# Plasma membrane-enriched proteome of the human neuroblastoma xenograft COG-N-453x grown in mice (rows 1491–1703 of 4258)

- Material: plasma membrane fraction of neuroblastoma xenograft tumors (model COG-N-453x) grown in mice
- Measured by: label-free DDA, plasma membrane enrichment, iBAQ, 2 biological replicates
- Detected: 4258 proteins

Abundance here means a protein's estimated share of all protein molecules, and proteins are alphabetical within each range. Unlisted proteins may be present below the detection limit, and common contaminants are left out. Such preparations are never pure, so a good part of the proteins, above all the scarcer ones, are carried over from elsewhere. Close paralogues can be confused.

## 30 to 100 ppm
- ABCB1  known location: cell membrane and apical cell membrane
- ABCC4  known location: basolateral cell membrane and apical cell membrane
- ABCE1  known location: cytoplasm and mitochondrion
- ABHD10  known location: mitochondrion
- ABHD16A  known location: membrane
- ACAT1  known location: mitochondrion
- ACP1  known location: cytoplasm
- ACP2  known location: lysosome
- ADCYAP1R1  known location: cell membrane
- AIP  known location: cytoplasm
- ALG8  known location: endoplasmic reticulum
- ANKLE2  known location: endoplasmic reticulum
- ANP32B  known location: nucleus and cytoplasm
- ANTXR2  known location: cell membrane and endoplasmic reticulum
- AP1M1  known location: Golgi and cytoplasmic vesicle
- AP1S1  known location: Golgi and cytoplasmic vesicle membrane
- AP3S1  known location: Golgi and cytoplasmic vesicle membrane
- ARHGAP1  known location: cytoplasm
- ATP6AP2  known location: endoplasmic reticulum and lysosome
- ATP6V1G2  known location: melanosome and cytoplasmic vesicle
- BAG6  known location: cytoplasm and cytosol
- BRK1  known location: cytoplasm and cytoskeleton
- BTN2A1  known location: membrane
- CANT1  known location: endoplasmic reticulum and Golgi
- CCAR2  known location: nucleus and cytoplasm
- CCDC51  known location: mitochondrion
- CCNY  known location: cell membrane and nucleus
- CHORDC1
- CNN3
- CNNM4  known location: cell membrane
- COLGALT1  known location: endoplasmic reticulum
- COPE  known location: cytoplasm and Golgi
- COPS2  known location: cytoplasm and nucleus
- COPS3  known location: cytoplasm and nucleus
- COPS5  known location: cytoplasm and cytosol
- CRYZ  known location: cytoplasm
- DBNL  known location: cytoplasm and cytoskeleton
- DCUN1D3  known location: cell membrane and cytoplasm
- DCX  known location: cytoplasm and cell projection
- DDB1  known location: cytoplasm and nucleus
- DDX19A  known location: cytoplasm and nucleus
- DDX3X  known location: cell membrane and nucleus
- DLG1  known location: cell membrane and basolateral cell membrane
- DLST  known location: mitochondrion and nucleus
- DNAJC10  known location: endoplasmic reticulum
- DNM2  known location: cytoplasm and cytoskeleton
- DOLPP1  known location: endoplasmic reticulum
- DRAP1  known location: nucleus
- DYNC1LI2  known location: cytoplasm and cytoskeleton
- EBAG9  known location: Golgi
- ECH1  known location: mitochondrion and peroxisome
- EEF1E1  known location: cytoplasm and cytosol
- EFNB3  known location: membrane
- EIF2S2  known location: cytoplasm and cytosol
- EIF3F  known location: cytoplasm
- EIF4A3  known location: nucleus and cytoplasm
- ERGIC3  known location: endoplasmic reticulum and Golgi
- ETF1  known location: cytoplasm
- FADS1  known location: endoplasmic reticulum and mitochondrion
- FAHD1  known location: mitochondrion and cytoplasm
- FAM241B  known location: membrane
- FAM98B  known location: nucleus and cytoplasm
- FARSA  known location: cytoplasm
- FERMT2  known location: cytoplasm and cell cortex
- FKBP9  known location: endoplasmic reticulum
- FUS  known location: nucleus
- GADD45GIP1  known location: mitochondrion and nucleus
- GART
- GBA1  known location: lysosome
- GLRX5  known location: mitochondrion
- GPR89B/GPR89A  known location: Golgi
- GSK3B  known location: cytoplasm and nucleus
- GSPT1
- GSTA4  known location: cytoplasm
- HLA-C  known location: cell membrane and endoplasmic reticulum
- HMGB3  known location: nucleus and chromosome
- HSBP1  known location: nucleus
- HSDL1  known location: mitochondrion
- IDH3A  known location: mitochondrion
- ILK  known location: cell junction and focal adhesion
- IPO9  known location: cytoplasm and nucleus
- ISLR2  known location: cell membrane
- ITGAV  known location: cell membrane and cell junction
- KIF14  known location: nucleus and cytoplasm
- KIF5C  known location: cytoplasm and cytoskeleton
- KPNA2  known location: cytoplasm and nucleus
- LDAH  known location: lipid droplet and endoplasmic reticulum
- LEMD2  known location: nucleus and cytoplasm
- LMBRD1  known location: endoplasmic reticulum and lysosome
- LSAMP  known location: cell membrane
- LSM1  known location: cytoplasm and p-body
- LUC7L2  known location: nucleus and nucleoplasm
- MATR3  known location: nucleus
- MBOAT2  known location: endoplasmic reticulum
- MCM2  known location: nucleus and chromosome
- MCM4  known location: nucleus and chromosome
- MCM5  known location: nucleus and chromosome
- MCM6  known location: nucleus and chromosome
- MCOLN1  known location: late endosome membrane and lysosome
- MFN2  known location: mitochondrion
- MGAT5  known location: Golgi and secreted
- MIX23
- MOB4  known location: cytoplasm and perinuclear region
- MRPL11  known location: mitochondrion
- MRPL22  known location: mitochondrion
- MRPL41  known location: mitochondrion
- MRPL44  known location: mitochondrion
- MRPL49  known location: mitochondrion
- MRPL53  known location: mitochondrion
- MRPS25  known location: mitochondrion
- MT-ND4  known location: mitochondrion
- NDFIP1  known location: endosome membrane and Golgi
- NDUFB3  known location: mitochondrion
- NECTIN1  known location: cell membrane and cell junction
- NLGN4X  known location: cell membrane and postsynaptic density membrane
- NONO  known location: nucleus and nucleolus
- NPDC1  known location: membrane
- NPEPPS  known location: cytoplasm and cytosol
- NUP210  known location: nucleus and nuclear pore complex
- NUP93  known location: nucleus and nuclear pore complex
- OGDH  known location: mitochondrion and nucleus
- PAFAH1B1  known location: cytoplasm and cytoskeleton
- PALS2  known location: membrane
- PDCD5
- PDGFRB  known location: cell membrane and cytoplasmic vesicle
- PFDN6
- PFKL  known location: cytoplasm
- PHPT1  known location: cytoplasm
- PIGU  known location: endoplasmic reticulum
- PLXNC1  known location: membrane
- PNKD  known location: cell membrane and mitochondrion
- POGLUT1  known location: endoplasmic reticulum
- POGLUT2  known location: endoplasmic reticulum
- PPP1CC  known location: cytoplasm and nucleus
- PPP2R2A
- PPP2R5E  known location: cytoplasm
- PSAP  known location: lysosome and secreted
- PSIP1  known location: nucleus
- PYGB
- RAB12  known location: recycling endosome membrane and lysosome
- RAB29  known location: cell membrane and cytoplasm
- RAB33B  known location: Golgi and preautophagosomal structure membrane
- RAE1  known location: cytoplasm and nucleus
- RBM8A  known location: nucleus and cytoplasm
- REEP2  known location: membrane
- RNASEH2C  known location: nucleus
- RNH1  known location: cytoplasm and nucleus
- RPA3  known location: nucleus
- RPS15  known location: cytoplasm
- RRM1  known location: cytoplasm
- RSPRY1  known location: secreted
- RTRAF  known location: nucleus and cytoplasm
- SCD  known location: endoplasmic reticulum
- SCD5  known location: endoplasmic reticulum
- SCRN1  known location: cytoplasm
- SEC23A  known location: cytoplasmic vesicle and copii-coated vesicle membrane
- SEC62  known location: endoplasmic reticulum
- SELENOI  known location: endoplasmic reticulum
- SELENOS  known location: endoplasmic reticulum and cytoplasm
- SELENOT  known location: endoplasmic reticulum
- SEPTIN6  known location: cytoplasm and cytoskeleton
- SFRP1  known location: secreted
- SGPL1  known location: endoplasmic reticulum
- SGTA  known location: cytoplasm and nucleus
- SKIC8  known location: nucleus and cytoplasm
- SLC25A46  known location: mitochondrion
- SLC26A2  known location: cell membrane and apical cell membrane
- SLC27A4  known location: endoplasmic reticulum
- SLC30A1  known location: cell membrane and basolateral cell membrane
- SLC30A6  known location: Golgi
- SNRPD2  known location: cytoplasm and cytosol
- SNRPF  known location: cytoplasm and cytosol
- SNU13  known location: nucleus and nucleolus
- SNX6  known location: early endosome and early endosome membrane
- SPTBN2  known location: cytoplasm and cytoskeleton
- SRP19  known location: cytoplasm and nucleus
- SRPRA  known location: endoplasmic reticulum
- STXBP4  known location: cytoplasm
- SUCLG1  known location: mitochondrion
- SURF1  known location: mitochondrion
- SV2C  known location: cytoplasmic vesicle and secretory vesicle
- TARDBP  known location: nucleus and cytoplasm
- TARS1  known location: cytoplasm
- TAX1BP3  known location: cytoplasm and nucleus
- TIMM29  known location: mitochondrion
- TIMMDC1  known location: mitochondrion
- TIMP2  known location: secreted
- TM2D3  known location: membrane
- TMEM106B  known location: late endosome membrane and lysosome
- TMEM169  known location: membrane
- TMEM65  known location: cell membrane and mitochondrion
- TNPO1  known location: cytoplasm and nucleus
- TPM1  known location: cytoplasm and cytoskeleton
- TSFM  known location: mitochondrion
- TSG101  known location: cytoplasm and early endosome membrane
- TSPAN14  known location: cell membrane
- TSPAN7  known location: membrane
- TUBB4A  known location: cytoplasm and cytoskeleton
- TWF2  known location: cytoplasm and cytoskeleton
- TXN2  known location: mitochondrion
- UBE2O  known location: cytoplasm and nucleus
- UBE2V1  known location: nucleus
- UBE2V2
- UFL1  known location: endoplasmic reticulum and cytoplasm
- UNC5C  known location: cell membrane and cell surface
- USO1  known location: cytoplasm and cytosol
- USP5  known location: cytoplasm and stress granule
- VBP1  known location: cytoplasm and nucleus
- VEZT  known location: cell membrane and cell projection
- WDR77  known location: nucleus and cytoplasm
- XKR7  known location: cell membrane
- XPO5  known location: nucleus and cytoplasm
- XPR1  known location: cell membrane